Annexin (ANXA3), Chlorocebus sabaeus [A0A0D9QWV0]

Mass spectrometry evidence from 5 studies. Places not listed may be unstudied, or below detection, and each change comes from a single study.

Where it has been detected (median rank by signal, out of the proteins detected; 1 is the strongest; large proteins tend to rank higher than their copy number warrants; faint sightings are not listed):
COS-7 cells [rank 1000 of 7900 (1 study)]
Vero E6 cells (Chlorocebus sabaeus with Severe acute respiratory syndrome coronavirus 2) [rank 1000 of 4300 (4 studies, 880 to 2200)]
Vero E6 cells [rank 1600 of 5100 (2 studies, 1000 to 2100)]